## Putative RNA-editing complex protein MP81 (TCDM_06022) in Trypanosoma cruzi

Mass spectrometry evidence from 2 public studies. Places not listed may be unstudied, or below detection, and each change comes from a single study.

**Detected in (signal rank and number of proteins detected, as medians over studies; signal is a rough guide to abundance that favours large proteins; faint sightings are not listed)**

  cultured cells [#1700 of 3400 (2 studies, 1500 to 2000)]

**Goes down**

  metacyclic trypomastigotes vs epimastigotes [Trypanosoma cruzi Sylvio X10 metacyclic trypomastigotes purified from culture vs Trypanosoma cruzi Sylvio X10 epimastigotes from axenic culture]: 3.8-fold (n=4)
  amastigotes vs epimastigotes [Trypanosoma cruzi Sylvio X10 amastigotes purified from infected H9-C2 cardiomyocyte cultures vs Trypanosoma cruzi Sylvio X10 epimastigotes from axenic culture]: 4-fold (n=4)
  cell-derived trypomastigotes vs epimastigotes [Trypanosoma cruzi Sylvio X10 cell culture-derived trypomastigotes from infected H9-C2 cardiomyocyte cultures vs Trypanosoma cruzi Sylvio X10 epimastigotes from axenic culture]: 3.1-fold (n=4)